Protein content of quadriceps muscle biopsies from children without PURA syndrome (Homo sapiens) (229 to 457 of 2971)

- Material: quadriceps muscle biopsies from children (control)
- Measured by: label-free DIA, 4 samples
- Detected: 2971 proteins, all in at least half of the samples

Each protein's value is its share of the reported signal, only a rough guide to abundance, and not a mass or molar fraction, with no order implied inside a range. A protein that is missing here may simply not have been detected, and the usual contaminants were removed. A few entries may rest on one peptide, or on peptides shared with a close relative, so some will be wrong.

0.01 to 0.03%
- 3-ketoacyl-CoA thiolase, mitochondrial (ACAA2) [P42765]
- Acyl-coenzyme A thioesterase 1 (ACOT1) [Q86TX2]
- Low molecular weight phosphotyrosine protein phosphatase (ACP1) [P24666]
- Long-chain-fatty-acid--CoA ligase 1 (ACSL1) [P33121]
- Adenylosuccinate lyase (ADSL) [P30566]
- Adenylosuccinate synthetase isozyme 1 (ADSS1) [Q8N142]
- Neuroblast differentiation-associated protein AHNAK (AHNAK) [Q09666]
- GTP:AMP phosphotransferase AK3, mitochondrial (AK3) [Q9UIJ7]
- Aldehyde dehydrogenase, mitochondrial (ALDH2) [P05091]
- Delta-1-pyrroline-5-carboxylate dehydrogenase, mitochondrial (ALDH4A1) [P30038]
- Fructose-bisphosphate aldolase C (ALDOC) [P09972]
- PRA1 family protein 3 (ARL6IP5) [O75915]
- Sodium/potassium-transporting ATPase subunit alpha-2 (ATP1A2) [P50993]
- Sarcoplasmic/endoplasmic reticulum calcium ATPase 3 (ATP2A3) [Q93084]
- ATP synthase F(0) complex subunit e, mitochondrial (ATP5ME) [P56385]
- ATP synthase F(0) complex subunit k, mitochondrial (ATP5MK) [Q96IX5]
- Flavin reductase (NADPH) (BLVRB) [P30043]
- Complement C3 (C3) [P01024]
- Carbonic anhydrase 2 (CA2) [P00918]
- Calmodulin-1 (CALM1/CALM2/CALM3) [P0DP23]
- Adenylyl cyclase-associated protein 2 (CAP2) [P40123]
- F-actin-capping protein subunit alpha-2 (CAPZA2) [P47755]
- Caveolae-associated protein 1 (CAVIN1) [Q6NZI2]
- Caveolae-associated protein 4 (CAVIN4) [Q5BKX8]
- Carbonyl reductase [NADPH] 1 (CBR1) [P16152]
- Platelet glycoprotein 4 (CD36) [P16671]
- MICOS complex subunit MIC19 (CHCHD3) [Q9NX63]
- CAP-Gly domain-containing linker protein 1 (CLIP1) [P30622]
- Collagen alpha-1(XIV) chain (COL14A1) [Q05707]
- Collagen alpha-1(XV) chain (COL15A1) [P39059]
- Collagen alpha-1(IV) chain (COL4A1) [P02462]
- Collagen alpha-2(IV) chain (COL4A2) [P08572]
- Collagen alpha-2(V) chain (COL5A2) [P05997]
- Atypical kinase COQ8A, mitochondrial (COQ8A) [Q8NI60]
- Cytochrome c oxidase subunit 6B1 (COX6B1) [P14854]
- Cytochrome c oxidase subunit 7A1, mitochondrial (COX7A1) [P24310]
- Cytochrome c oxidase subunit 7C, mitochondrial (COX7C) [P15954]
- Carnitine O-palmitoyltransferase 1, muscle isoform (CPT1B) [Q92523]
- Carnitine O-acetyltransferase (CRAT) [P43155]
- Cysteine-rich protein 1 (CRIP1) [P50238]
- NADH-cytochrome b5 reductase 3 (CYB5R3) [P00387]
- 2,4-dienoyl-CoA reductase [(3E)-enoyl-CoA-producing], mitochondrial (DECR1) [Q16698]
- H/ACA ribonucleoprotein complex subunit DKC1 (DKC1) [O60832]
- Dystrophin (DMD) [P11532]
- Dysferlin (DYSF) [O75923]
- Enoyl-CoA hydratase, mitochondrial (ECHS1) [P30084]
- Enoyl-CoA delta isomerase 1, mitochondrial (ECI1) [P42126]
- Elongation factor 1-gamma (EEF1G) [P26641]
- Elongation factor-like GTPase 1 (EFL1) [Q7Z2Z2]
- EH domain-containing protein 2 (EHD2) [Q9NZN4]
- S-formylglutathione hydrolase (ESD) [P10768]
- Electron transfer flavoprotein subunit alpha, mitochondrial (ETFA) [P13804]
- Electron transfer flavoprotein subunit beta (ETFB) [P38117]
- Fatty acid-binding protein, adipocyte (FABP4) [P15090]
- Fibulin-5 (FBLN5) [Q9UBX5]
- Fructose-1,6-bisphosphatase isozyme 2 (FBP2) [O00757]
- Fibrinogen alpha chain (FGA) [P02671]
- Fibrinogen gamma chain (FGG) [P02679]
- Peptidyl-prolyl cis-trans isomerase FKBP1A (FKBP1A) [P62942]
- Peptidyl-prolyl cis-trans isomerase FKBP3 (FKBP3) [Q00688]
- Filamin-A (FLNA) [P21333]
- Glutamine amidotransferase-like class 1 domain-containing protein 3, mitochondrial (GATD3) [P0DPI2]
- Rab GDP dissociation inhibitor beta (GDI2) [P50395]
- Golgi phosphoprotein 3-like (GOLPH3L) [Q9H4A5]
- Glycerol-3-phosphate dehydrogenase 1-like protein (GPD1L) [Q8N335]
- Gelsolin (GSN) [P06396]
- Glutathione S-transferase Mu 1 (GSTM1) [P09488]
- Glutathione S-transferase P (GSTP1) [P09211]
- Glycogen [starch] synthase, muscle (GYS1) [P13807]
- Histone H1.5 (H1-5) [P16401]
- Histone H2A.Z (H2AZ1/H2AZ2) [P0C0S5]
- Hemoglobin subunit gamma-2 (HBG2) [P69892]
- Protein-cysteine N-palmitoyltransferase HHAT-like protein (HHATL) [Q9HCP6]
- Adenosine 5'-monophosphoramidase HINT1 (HINT1) [P49773]
- Hydroxymethylglutaryl-CoA synthase, mitochondrial (HMGCS2) [P54868]
- Haptoglobin (HP) [P00738]
- Hemopexin (HPX) [P02790]
- Sarcoplasmic reticulum histidine-rich calcium-binding protein (HRC) [P23327]
- Heat shock protein HSP 90-alpha (HSP90AA1) [P07900]
- Stress-70 protein, mitochondrial (HSPA9) [P38646]
- Heat shock protein beta-3 (HSPB3) [Q12988]
- Heat shock protein beta-7 (HSPB7) [Q9UBY9]
- 60 kDa heat shock protein, mitochondrial (HSPD1) [P10809]
- 10 kDa heat shock protein, mitochondrial (HSPE1) [P61604]
- Isocitrate dehydrogenase [NAD] subunit alpha, mitochondrial (IDH3A) [P50213]
- Interferon-induced protein with tetratricopeptide repeats 2 (IFIT2) [P09913]
- Immunoglobulin heavy constant gamma 2 (IGHG2) [P01859]
- MICOS complex subunit MIC60 (IMMT) [Q16891]
- Kelch-like protein 40 (KLHL40) [Q2TBA0]
- Laminin subunit alpha-1 (LAMA1) [P25391]
- Laminin subunit alpha-2 (LAMA2) [P24043]
- Laminin subunit beta-1 (LAMB1) [P07942]
- Laminin subunit beta-2 (LAMB2) [P55268]
- LIM and cysteine-rich domains protein 1 (LMCD1) [Q9NZU5]
- Lamin-B1 (LMNB1) [P20700]
- Core histone macro-H2A.1 (MACROH2A1) [O75367]
- Microsomal glutathione S-transferase 2 (MGST2) [Q99735]
- Glutathione S-transferase 3, mitochondrial (MGST3) [O14880]
- Macrophage migration inhibitory factor (MIF) [P14174]
- Large ribosomal subunit protein mL65 (MRPS30) [Q9NP92]
- Myosin light chain kinase 2, skeletal/cardiac muscle (MYLK2) [Q9H1R3]
- Nascent polypeptide-associated complex subunit alpha, muscle-specific form (NACA) [E9PAV3]
- NADH dehydrogenase [ubiquinone] 1 alpha subcomplex subunit 10, mitochondrial (NDUFA10) [O95299]
- NADH dehydrogenase [ubiquinone] 1 alpha subcomplex subunit 12 (NDUFA12) [Q9UI09]
- NADH dehydrogenase [ubiquinone] 1 alpha subcomplex subunit 13 (NDUFA13) [Q9P0J0]
- NADH dehydrogenase [ubiquinone] 1 alpha subcomplex subunit 2 (NDUFA2) [O43678]
- NADH dehydrogenase [ubiquinone] 1 alpha subcomplex subunit 5 (NDUFA5) [Q16718]
- NADH dehydrogenase [ubiquinone] 1 alpha subcomplex subunit 9, mitochondrial (NDUFA9) [Q16795]
- NADH dehydrogenase [ubiquinone] 1 beta subcomplex subunit 10 (NDUFB10) [O96000]
- NADH dehydrogenase [ubiquinone] 1 beta subcomplex subunit 11, mitochondrial (NDUFB11) [Q9NX14]
- NADH dehydrogenase [ubiquinone] 1 beta subcomplex subunit 4 (NDUFB4) [O95168]
- NADH dehydrogenase [ubiquinone] 1 beta subcomplex subunit 9 (NDUFB9) [Q9Y6M9]
- NADH dehydrogenase [ubiquinone] iron-sulfur protein 2, mitochondrial (NDUFS2) [O75306]
- NADH dehydrogenase [ubiquinone] iron-sulfur protein 3, mitochondrial (NDUFS3) [O75489]
- NADH dehydrogenase [ubiquinone] iron-sulfur protein 4, mitochondrial (NDUFS4) [O43181]
- NADH dehydrogenase [ubiquinone] iron-sulfur protein 5 (NDUFS5) [O43920]
- NADH dehydrogenase [ubiquinone] iron-sulfur protein 7, mitochondrial (NDUFS7) [O75251]
- NADH dehydrogenase [ubiquinone] flavoprotein 1, mitochondrial (NDUFV1) [P49821]
- NADH dehydrogenase [ubiquinone] flavoprotein 2, mitochondrial (NDUFV2) [P19404]
- Neugrin (NGRN) [Q9NPE2]
- Nidogen-1 (NID1) [P14543]
- Puromycin-sensitive aminopeptidase (NPEPPS) [P55786]
- 2-oxoglutarate dehydrogenase complex component E1 (OGDH) [Q02218]
- Alpha-1-acid glycoprotein 2 (ORM2) [P19652]
- Protein disulfide-isomerase (P4HB) [P07237]
- Protein kinase C and casein kinase substrate in neurons protein 3 (PACSIN3) [Q9UKS6]
- ATP-dependent 6-phosphofructokinase, liver type (PFKL) [P17858]
- Profilin-1 (PFN1) [P07737]
- Prohibitin 1 (PHB1) [P35232]
- Prohibitin-2 (PHB2) [Q99623]
- Plectin (PLEC) [Q15149]
- Perilipin-4 (PLIN4) [Q96Q06]
- Phospholamban (PLN) [P26678]
- Peroxiredoxin-5, mitochondrial (PRDX5) [P30044]
- Prolargin (PRELP) [P51888]
- cAMP-dependent protein kinase catalytic subunit beta (PRKACB) [P22694]
- cAMP-dependent protein kinase type II-alpha regulatory subunit (PRKAR2A) [P13861]
- Glycogen phosphorylase, brain form (PYGB) [P11216]
- GTP-binding nuclear protein Ran (RAN) [P62826]
- Reticulocalbin-1 (RCN1) [Q15293]
- Radixin (RDX) [P35241]
- Large ribosomal subunit protein eL6 (RPL6) [Q02878]
- Small ribosomal subunit protein uS3 (RPS3) [P23396]
- Reticulon-4 (RTN4) [Q9NQC3]
- Ryanodine receptor 1 (RYR1) [P21817]
- Succinate dehydrogenase [ubiquinone] flavoprotein subunit, mitochondrial (SDHA) [P31040]
- Succinate dehydrogenase [ubiquinone] iron-sulfur subunit, mitochondrial (SDHB) [P21912]
- Methanethiol oxidase (SELENBP1) [Q13228]
- SH3 domain-binding glutamic acid-rich protein (SH3BGR) [P55822]
- Mitochondrial 2-oxoglutarate/malate carrier protein (SLC25A11) [Q02978]
- Electrogenic aspartate/glutamate antiporter SLC25A12, mitochondrial (SLC25A12) [O75746]
- Histone-lysine N-methyltransferase SMYD1 (SMYD1) [Q8NB12]
- Superoxide dismutase [Mn], mitochondrial (SOD2) [P04179]
- Sperm-associated antigen 7 (SPAG7) [O75391]
- Hsc70-interacting protein (ST13) [P50502]
- Starch-binding domain-containing protein 1 (STBD1) [O95210]
- Synemin (SYNM) [O15061]
- Synaptopodin 2-like protein (SYNPO2L) [Q9H987]
- Telethonin (TCAP) [O15273]
- Voltage-gated monoatomic cation channel TMEM109 (TMEM109) [Q9BVC6]
- Transmembrane protein 182 (TMEM182) [Q6ZP80]
- Trimeric intracellular cation channel type A (TMEM38A) [Q9H6F2]
- Tubulin beta chain (TUBB) [P07437]
- Elongation factor Tu, mitochondrial (TUFM) [P49411]
- Uveal autoantigen with coiled-coil domains and ankyrin repeats (UACA) [Q9BZF9]
- Ubiquitin-conjugating enzyme E2 N (UBE2N) [P61088]
- Cytochrome b-c1 complex subunit 10 (UQCR11) [O14957]
- Cytochrome b-c1 complex subunit 7 (UQCRB) [P14927]
- Cytochrome b-c1 complex subunit 8 (UQCRQ) [O14949]
- Vinculin (VCL) [P18206]
- WD repeat-containing protein 1 (WDR1) [O75083]
- 14-3-3 protein beta/alpha (YWHAB) [P31946]
- 14-3-3 protein gamma (YWHAG) [P61981]
- 14-3-3 protein zeta/delta (YWHAZ) [P63104]

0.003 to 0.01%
- ATPase family gene 2 protein homolog A (AFG2A) [Q8NB90]
- Apoptosis-inducing factor 1, mitochondrial (AIFM1) [O95831]
- Annexin A11 (ANXA11) [P50995]
- Asporin (ASPN) [Q9BXN1]
- Sodium/potassium-transporting ATPase subunit beta-1 (ATP1B1) [P05026]
- ATP synthase F(0) complex subunit j, mitochondrial (ATP5MJ) [P56378]
- Calreticulin (CALR) [P27797]
- Calcium/calmodulin-dependent protein kinase type II subunit beta (CAMK2B) [Q13554]
- Calpain-1 catalytic subunit (CAPN1) [P07384]
- Calpain-3 (CAPN3) [P20807]
- Caveolin-1 (CAV1) [Q03135]
- CDGSH iron-sulfur domain-containing protein 1 (CISD1) [Q9NZ45]
- D-dopachrome decarboxylase (DDT) [P30046]
- 116 kDa U5 small nuclear ribonucleoprotein component (EFTUD2) [Q15029]
- Phospholemman (FXYD1) [O00168]
- Glutathione S-transferase omega-1 (GSTO1) [P78417]
- Heterogeneous nuclear ribonucleoproteins A2/B1 (HNRNPA2B1) [P22626]
- Endoplasmic reticulum chaperone BiP (HSPA5) [P11021]
- Heat shock 70 kDa protein 6 (HSPA6) [P17066]
- Immunoglobulin heavy constant gamma 4 (IGHG4) [P01861]
- NADH-ubiquinone oxidoreductase chain 2 (MT-ND2) [P03891]
- Myosin regulatory light chain 12B (MYL12B/MYL12A) [O14950]
- Myozenin-3 (MYOZ3) [Q8TDC0]
- Nucleolin (NCL) [P19338]
- NADH dehydrogenase [ubiquinone] 1 alpha subcomplex subunit 11 (NDUFA11) [Q86Y39]
- NADH dehydrogenase [ubiquinone] 1 beta subcomplex subunit 1 (NDUFB1) [O75438]
- NADH dehydrogenase [ubiquinone] 1 beta subcomplex subunit 3 (NDUFB3) [O43676]
- NADH dehydrogenase [ubiquinone] 1 beta subcomplex subunit 7 (NDUFB7) [P17568]
- Obg-like ATPase 1 (OLA1) [Q9NTK5]
- Prenylcysteine oxidase 1 (PCYOX1) [Q9UHG3]
- Pyruvate dehydrogenase protein X component, mitochondrial (PDHX) [O00330]
- Protein disulfide-isomerase A3 (PDIA3) [P30101]
- PDZ and LIM domain protein 1 (PDLIM1) [O00151]
- Phosphorylase b kinase regulatory subunit beta (PHKB) [Q93100]
- Prolyl endopeptidase (PREP) [P48147]
- cAMP-dependent protein kinase type I-alpha regulatory subunit (PRKAR1A) [P10644]
- Proteasome subunit beta type-1 (PSMB1) [P20618]
- Proteasome subunit beta type-4 (PSMB4) [P28070]
- Dihydropteridine reductase (QDPR) [P09417]
- Small ribosomal subunit protein RACK1 (RACK1) [P63244]
- UV excision repair protein RAD23 homolog A (RAD23A) [P54725]
- Large ribosomal subunit protein uL4 (RPL4) [P36578]
- Large ribosomal subunit protein uL30 (RPL7) [P18124]
- Small ribosomal subunit protein uS5 (RPS2) [P15880]
- Small ribosomal subunit protein eS28 (RPS28) [P62857]
- Small ribosomal subunit protein eS6 (RPS6) [P62753]
- Small ribosomal subunit protein uS4 (RPS9) [P46781]
- Alpha-1-antichymotrypsin (SERPINA3) [P01011]
- Smoothelin-like protein 1 (SMTNL1) [A8MU46]
- Transforming growth factor-beta-induced protein ig-h3 (TGFBI) [Q15582]
- Tubulin beta-6 chain (TUBB6) [Q9BUF5]
- SUMO-activating enzyme subunit 2 (UBA2) [Q9UBT2]
- Transitional endoplasmic reticulum ATPase (VCP) [P55072]
- VPS35 endosomal protein-sorting factor-like (VPS35L) [Q7Z3J2]
- Y-box-binding protein 3 (YBX3) [P16989]